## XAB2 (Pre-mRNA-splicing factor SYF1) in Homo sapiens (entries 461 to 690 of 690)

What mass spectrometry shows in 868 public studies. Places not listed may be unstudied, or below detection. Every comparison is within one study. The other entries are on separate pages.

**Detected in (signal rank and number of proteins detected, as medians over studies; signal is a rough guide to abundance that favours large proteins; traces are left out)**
• U251 cells; no. 3200 of 6600 (2 studies, 3100 to 3400)
• trophoblast stem cells; no. 2900 of 5200 (2 studies, 2600 to 3100)
• colon cancer cells; no. 3100 of 6100 (1 study)
• organotypic epidermis; no. 3300 of 6700 (1 study)
• HPAF-II cells; no. 2800 of 4900 (1 study)
• endothelial colony forming cells; no. 3600 of 8300 (1 study)
• skeletal muscle; no. 2800 of 4900 (2 studies, 2200 to 3400)
• dermal fibroblasts; no. 3100 of 6200 (4 studies, 2500 to 3400)
• IGROV1 cells; no. 2900 of 5200 (1 study)
• SK-N-SH cells; no. 2300 of 3300 (1 study)
• pericytes (Homo sapiens with Human immunodeficiency virus 1 with Severe acute respiratory syndrome coronavirus 2); no. 3200 of 6500 (1 study)
• craniopharyngioma; no. 2900 of 5300 (1 study)
• Capan-2 cells; no. 2800 of 4900 (1 study)
• exocrine pancreas parenchyma; no. 3100 of 5900 (1 study)
• NCI-H1650 cells; no. 2300 of 3300 (1 study)
• induced regulatory T cells; no. 2400 of 3500 (1 study)
• A549 cells (Homo sapiens with Severe acute respiratory syndrome coronavirus 2); no. 2800 of 4500 (3 studies, 2300 to 2800)
• myocardium; no. 3200 of 6000 (1 study)
• bronchial epithelial cells (Homo sapiens with Severe acute respiratory syndrome coronavirus 2); no. 3000 of 5400 (1 study)
• THP-1 macrophages; no. 3100 of 5500 (6 studies, 2000 to 3200)
• HFF-1 cells; no. 3500 of 7200 (2 studies, 2600 to 4300)
• KM12C cells; no. 3400 of 6800 (1 study)
• SK-MEL-239 cells; no. 2800 of 4700 (1 study)
• liver endothelial cells; no. 3800 of 8400 (1 study)
• N/TERT keratinocytes; no. 2900 of 4700 (1 study)
• colon mucosa; no. 3000 of 4900 (1 study)
• endothelial cells; no. 2800 of 4300 (1 study)
• enteroids; no. 3400 of 6300 (1 study)
• oral squamous cell carcinoma; no. 2900 of 4600 (1 study)
• skull; no. 3100 of 5100 (1 study)
• pancreatic stroma; no. 3200 of 5300 (1 study)
• AGS cells; no. 3200 of 5300 (3 studies, 2600 to 3400)
• exocrine pancreas; no. 3300 of 5800 (2 studies, 3000 to 3700)
• skin fibroblasts; no. 3300 of 5700 (3 studies, 2600 to 4700)
• brain; no. 3500 of 6300 (1 study)
• hepatocytes; no. 3100 of 5100 (3 studies, 1900 to 3300)
• pancreas; no. 3500 of 6300 (2 studies, 2600 to 4400)
• intermediate monocytes; no. 2800 of 4100 (1 study)
• iPSC-derived cardiomyocyte differentiation culture; no. 2900 of 4400 (1 study)
• colon; no. 2900 of 4400 (3 studies, 1900 to 3900)
• vertebra; no. 3300 of 5700 (1 study)
• transplanted colon organoids; no. 3000 of 4700 (1 study)
• liver metastasis; no. 3700 of 7000 (1 study)
• blood outgrowth endothelial cells; no. 4100 of 8300 (1 study)
• tumor; no. 3500 of 6200 (1 study)
• AMO-1 cells; no. 3300 of 5300 (1 study)
• NIH:OVCAR-3 cells; no. 3200 of 4900 (1 study)
• cultured adipocytes; no. 3500 of 6000 (1 study)
• granulosa cells; no. 3500 of 5700 (1 study)
• bronchial epithelial cells; no. 3400 of 5500 (1 study)
• retinal pigment epithelium; no. 3900 of 7100 (1 study)
• ES-2 cells; no. 3200 of 4800 (1 study)
• aortic smooth muscle cells; no. 3400 of 5300 (1 study)
• BT40 cells; no. 3200 of 4600 (1 study)
• liver; no. 3900 of 7000 (3 studies, 490 to 4900)
• monocyte-derived macrophages; no. 3600 of 5800 (3 studies, 3000 to 3800)
• SK-N-SH cells (Homo sapiens with Severe acute respiratory syndrome coronavirus 2); no. 3200 of 4600 (1 study)
• germinal vesicle oocytes; no. 3700 of 6000 (1 study)
• articular chondrocytes; no. 4000 of 7200 (1 study)
• prostate cancer organoids; no. 4000 of 7100 (1 study)
• NCI-H292 cells; no. 3700 of 6000 (1 study)
• induced hepatocytes; no. 3700 of 5900 (1 study)
• KM12SM cells; no. 3900 of 6700 (1 study)
• choroid plexus organoids; no. 3800 of 6300 (1 study)
• hepatic stellate cells; no. 3900 of 6400 (1 study)
• bronchial epithelial cells (Homo sapiens with Severe acute respiratory syndrome-related coronavirus); no. 3600 of 5400 (1 study)
• OVSAHO cells; no. 3500 of 5000 (1 study)
• mesangial cells; no. 4100 of 6800 (1 study)
• skin organoid epidermis; no. 4300 of 7100 (1 study)
• colon goblet cells; no. 4200 of 6800 (1 study)
• colorectal tumor; no. 4600 of 8000 (2 studies, 3800 to 5400)
• iPSC-derived dopaminergic neurons; no. 4900 of 8800 (1 study)
• microglia; no. 4600 of 7200 (1 study)
• prefrontal cortex; no. 5600 of 8500 (1 study)

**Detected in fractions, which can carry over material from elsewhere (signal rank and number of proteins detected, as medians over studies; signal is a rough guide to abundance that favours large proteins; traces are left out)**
• BLaER1 cells, chromatin; no. 290 of 4800 (1 study)
• RPE1 cells, chromatin; no. 450 of 4600 (1 study)
• fibroblasts, nucleus (Homo sapiens with Murine respirovirus); no. 650 of 6600 (1 study)
• fibroblasts, nucleus; no. 670 of 6600 (1 study)
• Huh7 cells, nucleus; no. 610 of 4200 (1 study)
• HEK293F cells, nucleus; no. 740 of 5100 (1 study)
• HCT116 cells, nucleus; no. 530 of 2700 (1 study)
• AMO-1 cells, cell surface; no. 660 of 3300 (1 study)
• KBM-7 cells, chromatin; no. 660 of 3200 (1 study)
• HEK293T cells, microsomes; no. 960 of 6400 (1 study)
• HAP1 cells, nucleus; no. 590 of 2400 (1 study)
• HEK293 cells, Sarkosyl-soluble fraction; no. 700 of 3300 (1 study)
• U2OS cells, chromatin; no. 780 of 3600 (2 studies, 680 to 880)
• K562 cells, NP-40-soluble fraction; no. 960 of 5400 (1 study)
• BEAS-2B cells, nucleus; no. 800 of 3600 (1 study)
• ARH-77 cells, cell surface; no. 730 of 2500 (1 study)
• IMR-90 cells, insoluble fraction; no. 1300 of 7300 (1 study)
• glioblastoma cells, mitochondria-associated membranes; no. 1400 of 7500 (1 study)
• RPMI 8226 cells, cell surface; no. 920 of 3400 (1 study)
• HEK293 cells, chromatin; no. 1100 of 4500 (1 study)
• H1299 cells, nuclear inclusions; no. 1000 of 3300 (1 study)
• foreskin fibroblasts, nucleus; no. 1200 of 4500 (1 study)
• rhabdomyosarcoma cells, membranes; no. 1200 of 4500 (1 study)
• MDA-MB-231 cells, nucleus; no. 1200 of 4600 (1 study)
• PC-3 cells, membranes; no. 1300 of 4600 (1 study)
• metastatic melanoma tissue, extracellular vesicles; no. 1600 of 6000 (1 study)
• naive pluripotent stem cells, chromatin; no. 1600 of 5600 (1 study)

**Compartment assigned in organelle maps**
• nucleus; U2OS cells, NCI-H1568 cells, NCI-H1975 cells, NCI-H2009 cells, NCI-H727 cells, Flp-In 293 cells, HEK293 cells, SGBS preadipocytes, THP-1 cells, iNeurons, CFBE41o- cells

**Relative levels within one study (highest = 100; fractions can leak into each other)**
• HCC1599 cells 100, MDA-MB-453 cells 99, HCC2157 cells 78, MDA-MB-468 cells 70, down to SUM185PE cells 56
• Kupffer cells 100, liver sinusoidal endothelial cells 84, hepatocytes 24, hepatic stellate cells 19
• KOPN-8 cells cell surface 100, BV-173 cells cell surface 69, RS4;11 cells cell surface 51, BEL-1 cells cell surface 41, down to TOM-1 cells cell surface 24
• THP-1 cells 100, NB4 cells 97, UT-7 cells 73, PLB-985 cells 69, down to RS4;11 cells 39
• KYSE-270 cells 100, SU.86.86 cells 64, COR-L24 cells 57, TT cells 45
• Panc 10.05 cells 100, MIA PaCa-2 cells 98, SW1990 cells 72, PANC-1 cells 68, down to HPAC cells 55
• fractions of neural stem cells: nucleus 100, whole 25, cytosol 22
• fractions of HEK293T cells: microsomes 100, REEP5-positive ER membrane vesicles 59, whole 41
• fractions of HEK293T cells: microsomes 100, SEC61b-positive ER membrane vesicles 97, whole 36

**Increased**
• human A549 cells | NS1 G184R vs NS1 G184 virus (F103/M106 background) | 1.9-fold (n=6)
• human A549 lung adenocarcinoma cells expressing ACE2 and H2B-mRFP, infected with SARS-CoV-2 | MDM2 knockout vs non-targeting control, both infected with SARS-CoV-2 | 1.6-fold (n=4)
• extracellular vesicles isolated from the interstitium of human colon tissue | colon tumour vs non-tumour mucosa | 4.4-fold (n=10)
• human HaCaT keratinocytes | high-irradiance red light vs dark control | quantified only in red light (n=4)
• human HFF-1 foreskin fibroblasts | HCMV infection (72 h) vs mock, in wild-type cells | 1.8-fold (n=4)
• human HFF-1 foreskin fibroblasts | HCMV infection (48 h) vs mock, in ZAP knockout cells | 1.9-fold (n=4)
• human HFF-1 foreskin fibroblasts | HCMV infection (72 h) vs mock, in ZAP knockout cells | 2.1-fold (n=4)
• human HFFF-TERT fibroblasts | MG132 (from 2 h after infection) vs no MG132, in vaccinia virus infection at 12 h | 1.3-fold (n=3)
• human induced pluripotent stem cells 201B7 vs human dermal fibroblasts HDF1388 in culture | iPSC 201B7 vs parental dermal fibroblasts | 1.6-fold (n=3)
• human NGN3-inducible iPSC-derived neurons (NGN3m line) differentiated in culture | day 5 vs day 0 of doxycycline-induced NGN3 differentiation | 1.6-fold (n=3)
• human Ff-I01 iPSCs differentiated into hepatocyte-like cells in 2D culture | day 7 of differentiation vs day 0 iPSCs | 1.8-fold (n=3)
• human Ff-I01 iPSCs differentiated into hepatocyte-like cells in 2D culture | day 9 of differentiation vs day 0 iPSCs | 1.5-fold (n=3)
• liver tissue from patients with hepatocellular carcinoma | hepatocellular carcinoma tumor vs adjacent non-tumor tissue | 2-fold (n=124)
• early-stage non-small cell lung cancer tumours | large cell neuroendocrine carcinoma vs adenocarcinoma | 1.4-fold (n=10)
• human SW620 colorectal cancer cells | oxaliplatin vs untreated, both with OGT knockdown | 2.5-fold (n=3)

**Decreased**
• human A375 melanoma cells | gemcitabine (20 nM, 24 h) vs untreated | 1.5-fold (n=3)
• human A375 melanoma cells | vemurafenib (24 h) vs untreated | 1.5-fold (n=3)
• human A549 cells | PR8 virus with NS1 F103/M106 infection vs mock | 1.9-fold (n=6)
• primary B cells isolated from human peripheral blood and cultured | EBV infection (14 days) vs uninfected | 1.4-fold (n=3)
• primary B cells isolated from human peripheral blood and cultured | EBV infection (28 days) vs uninfected | 1.4-fold (n=3)
• chromatin fraction of human BLaER1 cells | 24 h after induction vs uninduced, both DMSO vehicle | 1.6-fold (n=3)
• human BT-549 breast cancer cells vs human MCF-10A breast epithelial cells | BT-549 triple-negative breast cancer cells vs non-tumorigenic MCF-10A cells | 2.9-fold (n=9)
• human DU145 prostate cancer cells | menadione vs untreated | 1.9-fold (n=4)
• human HEK293T cells | cysteine-free medium vs complete medium (24 h) | 1.9-fold (n=4)
• human HEK293T cells | MG132 vs DMSO in complete medium | 1.7-fold (n=4)
• human HEK293T cells | MG132 vs DMSO in cysteine-free medium | 1.8-fold (n=4)
• human HL-60 clone 15 cells | sodium butyrate (0.5 mM, 5 days) vs undifferentiated | 1.5-fold (n=4)
• human HT-1080 fibrosarcoma cells | miR-940 overexpression vs control pre-miR transfection | 3.4-fold (n=4)
• human HT-29 colorectal adenocarcinoma cells | 25 µM mitragynine (24 h) vs DMSO vehicle | 2.1-fold (n=5)
• human HT-29 colorectal adenocarcinoma cells | 50 µM mitragynine (24 h) vs DMSO vehicle | 1.9-fold (n=5)
• total lysate of human IMR90 lung fibroblasts | replicative senescent vs proliferative | 1.6-fold (n=4)
• proliferative early-passage human IMR90 lung fibroblasts | Inflachromene (5 days) vs untreated | 2-fold (n=3)
• human iPSC-derived endothelial cells vs human induced pluripotent stem cells | iPSC-derived endothelial cells (day 21) vs undifferentiated iPSCs | 2.1-fold (n=3)
• human KOLF2.1J iPSCs differentiated into neurons in culture | day 28 of neuronal differentiation vs undifferentiated iPSCs | 2-fold (n=5)
• human Ff-I01 iPSCs differentiated into hepatocyte-like cells in 2D culture | day 21 of differentiation vs day 0 iPSCs | 1.5-fold (n=3)
• NP-40-soluble proteins of human K562 cells | heat shock (0 h recovery) vs mock shock | 1.7-fold (n=3)
• NP-40-soluble proteins of human K562 cells | heat shock (1 h recovery) vs mock shock | 1.6-fold (n=3)
• NP-40-soluble proteins of human K562 cells | heat shock (2 h recovery) vs mock shock | 1.4-fold (n=3)
• NP-40-soluble proteins of human K562 cells | heat shock (3 h recovery) vs mock shock | 1.4-fold (n=3)
• human LUHMES cells differentiated towards neurons in culture | day 15 of differentiation vs day 0, wild type | 2.2-fold (n=3)
• human MDA-MB-231 breast cancer cells | palbociclib (7 days) vs DMSO, in serum-containing medium | 1.9-fold (n=2)
• human MDA-MB-231 breast cancer cells | palbociclib (7 days) vs DMSO, serum-free medium for the last 24 h | 1.8-fold (n=3)
• mitochondria isolated from human MOLM-13 Cas9-expressing leukemia cells | COX4I1 sgRNA vs control sgRNA | 1.4-fold (n=3)
• human PC3 prostate cancer cells vs human RWPE-1 benign prostate epithelial cells | PC3 prostate cancer cells vs benign RWPE-1 cells, both in MEM | 2-fold (n=3)
• human PC3 cells | compound T (48 h) vs DMSO | 1.5-fold (n=3)
• human ReNcell neural stem cells differentiated into neurons | day 3 vs day 0 of neuronal induction, 2D culture | 1.4-fold (n=2)
• human ReNcell neural stem cells differentiated into neurons | day 8 vs day 0 of neuronal induction, 2D culture | 1.6-fold (n=2)
• human ReNcell neural stem cells differentiated into neurons | day 18 vs day 0 of neuronal induction, 2D culture | 1.8-fold (n=2)
• human RPE1 cells arrested in G1 with palbociclib | palbociclib alone (enlarged) vs palbociclib plus Torin1 for 6 days | 1.3-fold (n=3)
• human SH-SY5Y neuroblastoma cells | differentiation for 10 days vs undifferentiated, wild type | 1.9-fold (n=3)
• post-mortem middle temporal lobe grey matter from human donors | early-onset Alzheimer's disease vs age-matched cognitively unimpaired younger controls | 1.6-fold (n=11)
• PMA-differentiated human THP-1 macrophages vs human THP-1 cells | PMA-differentiated M0 macrophages vs undifferentiated THP-1 monocytes | 1.9-fold (n=3)
• human WI-38 fibroblast cells | aging vs control | 2.2-fold

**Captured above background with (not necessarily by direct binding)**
• streptavidin pull-downs from human 16HBE bronchial epithelial cells | CAR-BirA BioID vs control construct | 7.6-fold (n=4)
• RIME pull-downs from human 42D enzalutamide-resistant prostate cancer cells | ARNTL pull-down vs IgG, enzalutamide-resistant 42D cells | 8.3-fold (n=4)
• streptavidin pull-downs of biotinylated proteins from human AD-293 cells transiently expressing BirA* fusions, grown with biotin | BirA*-TLK2 pull-down vs BirA* alone | 3.4-fold (n=9)
• immunoprecipitates from cultured human cells carrying a control Renilla sgRNA | DHX15 pull-down vs control IgG | 3.2-fold (n=3)
• streptavidin pull-downs from human cells expressing miniTurbo-OPTN-GFP | biotin labeling vs no biotin, both after bafilomycin A1 pretreatment | 27-fold (n=4)
• anti-GFP pull-downs from human cultured cells | GFP-TAF2-IDR pull-down vs control pull-down | 2.1-fold (n=4)
• streptavidin BioID pull-downs from human HEK293 T-REx Flp-In cells | METTL3-BirA* (C-terminal) pull-down vs BirA* alone | 2.1-fold (n=4)
• streptavidin BioID pull-downs from human HEK293 T-REx Flp-In cells | BirA*-METTL3 (N-terminal) pull-down vs BirA* alone | 2.8-fold (n=4)
• streptavidin BioID pull-downs from human HEK293 T-REx Flp-In cells | BirA*-METTL3 (N-terminal) pull-down vs NLS-BirA* | 2.6-fold (n=4)
• BioID proximity-labeling pull-downs from human Flp-In T-REx 293 cells | BirA-ADAR1 p110 EAA mutant vs BirA-GFP, both interferon alpha 2a treated | 2.4-fold (n=3)
• BioID proximity-labeling pull-downs from human Flp-In T-REx 293 cells | BirA-ADAR1 p110 EAA mutant vs BirA-GFP, both poly(I:C) treated | 2.1-fold (n=3)
• streptavidin pull-downs of biotinylated proteins from human HAP1 cells | TurboID-PARP7 pull-down vs parental cells without TurboID | 28-fold (n=3)
• anti-HA pull-downs from formaldehyde-crosslinked human HAP1 cells | SRBD1-HA pull-down vs parental cells without HA tag | 2.2-fold (n=4)
• streptavidin pull-downs from human HCT116 cells | ZC3H4-TurboID pull-down vs wild-type control pull-down | 2.3-fold (n=5)
• streptavidin pull-downs of biotinylated proteins from human HEK293 Flp-In T-REx cells expressing Myc-UltraID constructs | full-length RNPS1-UltraID vs NLS-UltraID control | 14-fold (n=4)
• streptavidin pull-downs of biotinylated proteins from human Flp-In T-REx HEK293 cells | TurboID-SCAPER pull-down vs untagged cells, both with combretastatin A4 | 3.5-fold (n=2)
• streptavidin pull-downs from human HEK293 cells | BirA*Flag-tLT330 pull-down vs BirA*Flag alone | 3.4-fold (n=3)
• streptavidin pull-downs from human HEK293 cells | tLT330-BirA*Flag pull-down vs BirA*Flag alone | 4.6-fold (n=3)
• streptavidin pull-downs of biotinylated proteins from human HEK293 DPP9 knockout Flp-In T-REx cells | HA-miniTurboID-DPP9 S730A pull-down vs cells without bait, both with thapsigargin | quantified only in mTB-DPP9 S730A bait (n=2)
• streptavidin pull-downs from human HEK293T cells | miniTurbo-CSNK1G1 (30 min biotin) vs miniTurbo-V5 alone (60 min biotin) | 5.7-fold (n=3)
• streptavidin pull-downs from human 293T cells expressing TurboID | TurboID-FOXN4 pull-down vs TurboID alone | quantified only in FOXN4 bait (n=3)
• anti-GFP pull-downs from human HEK293T cells expressing EGFP-RBM10 vs anti-GFP pull-downs from human HEK293T cells expressing EGFP | EGFP-RBM10 pull-down vs EGFP alone, both untreated | 4.6-fold (n=3)
• immunoprecipitates from human HEK293T cells | anti-GFP vs anti-IgG pull-down, cells expressing mRFP-Q74 and GFP | 2.3-fold (n=3)
• immunoprecipitates from human HEK293T cells | anti-GFP vs anti-IgG pull-down, cells expressing mRFP-Q74 and GFP-SPP | 3-fold (n=3)
• immunoprecipitates from human induced pluripotent stem cells | anti-FUS IP vs anti-Flag control IP, wild-type, arsenite-stressed | quantified only in WT arsenite FUS IP (n=3)
• immunoprecipitates from human induced pluripotent stem cells | anti-FUS IP vs anti-Flag control IP, FUS P525L mutant, arsenite-stressed | quantified only in P525L arsenite FUS IP (n=3)
• ChIP pull-downs of crosslinked chromatin from human Jurkat cells | MYB ChIP vs IgG ChIP, both dTAG-treated | 2.6-fold (n=4)
• RIME pull-downs from human LNCaP prostate cancer cells | ARNTL pull-down vs IgG, cells in FBS | 5.6-fold (n=4)
• RIME pull-downs from human LNCaP prostate cancer cells | ARNTL pull-down vs IgG, cells treated with enzalutamide for 48 h | 4.1-fold (n=4)
• co-immunoprecipitations from nuclear fractions of human LNCaP-AR cells | anti-BAF155 pull-down vs rabbit IgG control | quantified only in BAF155 LNCaP-AR (n=2)
• RIME pull-downs from human MCF-7 cells | TRIM24 pull-down vs IgG | quantified only in MCF-7 TRIM24 (n=4)
• anti-GFP pull-downs from human MDA-MB-231 cells expressing SRSF7-GFP vs anti-GFP pull-downs from human MDA-MB-231 cells expressing GFP | SRSF7-GFP pull-down vs GFP alone, both with DMSO-free untreated cells | 17-fold (n=4)
• streptavidin pull-downs of biotinylated proteins from human MRC-5/hTERT lung fibroblasts expressing TurboID fusions | IFNAR2-TurboID vs Lyn11-GFP-TurboID, no IFN-α2 | 7.1-fold (n=3)
• streptavidin pull-downs of biotinylated proteins from human MRC-5/hTERT lung fibroblasts expressing TurboID fusions | IFNAR2-TurboID vs Lyn11-GFP-TurboID, both with IFN-α2 for 20 min | 24-fold (n=3)
• streptavidin pull-downs of biotinylated proteins from human MRC-5/hTERT lung fibroblasts expressing TurboID fusions | IFNAR2-TurboID vs Lyn11-GFP-TurboID, both with IFN-α2 for 60 min | 6.3-fold (n=3)
• streptavidin pull-downs of biotinylated proteins from human MRC-5/hTERT lung fibroblasts expressing TurboID fusions | TYK2-TurboID vs TurboID-GFP-NES, no IFN-α2 | 3-fold (n=3)
• RIME pull-downs from human OCI-Ly7 lymphoma cells | anti-PCGF6 pull-down vs rabbit IgG, DMSO-treated cells | 2.2-fold (n=4)
• streptavidin pull-downs from human RCC4 clear cell renal carcinoma cells expressing TurboID fusions | HILPDA-TurboID pull-down vs NES-TurboID pull-down | 5.7-fold (n=2)
• streptavidin pull-downs from human RPMI8226 cells expressing TurboID-CSN5 | TurboID-CSN5 with biotin vs without biotin | 6.2-fold (n=3)
• nucleic acid affinity pull-downs from lysates of human THP-1 cells | poly(I:C) vs poly(C) | 78-fold (n=4)
• streptavidin pull-downs from human U2OS cell lines stably expressing TurboID constructs | TurboID-PML wild type vs TurboID alone | 2.9-fold (n=3)
• streptavidin pull-downs from human U2OS cell lines stably expressing TurboID constructs | TurboID-PML 3MAS mutant vs TurboID alone | 2.8-fold (n=3)
• anti-HA pull-downs of the chromatin fraction from human U2OS SPT6-AID cells | HA-RPB3 pull-down vs untagged control pull-down | 13-fold (n=3)
• streptavidin pull-downs from human U2OS cells expressing myc-BirA* constructs | myc-BirA*-TLE1 proximity labelling vs myc-BirA* alone | 2.5-fold (n=2)
• streptavidin pull-downs from human U2OS cells expressing myc-BirA* constructs | myc-BirA*-TLE3 proximity labelling vs myc-BirA* alone | 2.8-fold (n=2)
• immunoprecipitates from human U2OS cells | MCL1 pull-down vs control IgG, in HUWE1 siRNA cells | quantified only in MCL1 IP, HUWE1 knockdown (n=3)

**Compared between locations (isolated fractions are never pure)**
• Homo sapiens | blood outgrowth endothelial cells vs umbilical vein endothelial cells, both untreated | 1.7-fold lower (n=3)
• Homo sapiens | cancer-associated fibroblasts vs cancer cell lines | 1.9-fold lower (n=3)
• Homo sapiens CD4+ T cells | nucleus vs cytosol, resting cells | 6.2-fold higher (n=3)
• Homo sapiens cultured cells | nucleus vs cytoplasm in mock-infected cells | 49-fold higher (n=4)
• Homo sapiens foreskin fibroblasts | nuclear vs cytoplasmic fraction, mock-infected | 18-fold higher (n=3)
• Homo sapiens HEK293F cells | nuclear fraction vs cytoplasmic fraction | 8.5-fold higher (n=4)
• human HEK293T cells expressing cleavable epitope-tagged REEP5 | microsomes vs cell lysate | 2.4-fold higher (n=3)
• human HEK293T cells expressing cleavable epitope-tagged SEC61b | microsomes vs cell lysate | 2.5-fold higher (n=3)
• Homo sapiens | HUVECs vs iPSCs | 2.6-fold lower (n=3)
• sorted cells of the IDH1-mutant astrocytoma-derived line LGG275 after growth factor withdrawal | CD44-negative GLAST-negative oligodendrocyte-like cells vs CD44-positive GLAST-positive astrocyte-like cells | 1.7-fold higher (n=3)
• Homo sapiens | liver sinusoidal endothelial cells vs hepatocytes | 2.9-fold higher (n=3)
• extracellular vesicles from human MDA-MB-231 breast cancer cells | MoVes vs small EVs | 3.2-fold lower (n=3)
• human neural stem cells | nucleus vs whole cell input | 3.9-fold higher (n=4)
• human neural stem cells | nucleus vs cytosol | 4.6-fold higher (n=4)
• Homo sapiens | RKO cells vs iPSCs | 1.4-fold higher (n=3)

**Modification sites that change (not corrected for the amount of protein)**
• S851 phosphorylation (Q9HCS7): human MIA PaCa-2 pancreatic cancer cells | MRTX1257 (24 h) vs DMSO | 2.4-fold higher (n=4)
• S851 phosphorylation (Q9HCS7): human OVCAR5 ovarian cancer cells | cisplatin for 24 h vs untreated, V5-CT45 cells | quantified only in CT45 untreated (n=4)
• S851 phosphorylation (Q9HCS7): human pancreatic ductal adenocarcinoma cells | copanlisib (24 h) vs vehicle control (24 h) | 1.8-fold lower (n=3)
• S851 phosphorylation (Q9HCS7): human U937 cells (control clones) | TNF (3 h) vs DMSO vehicle | 4.7-fold higher (n=7)
• S851 phosphorylation (Q9HCS7): human U937 cells (control clones) | TNF plus Smac mimetic plus IDN-6556 vs TNF plus Smac mimetic (3 h) | 5.5-fold lower (n=7)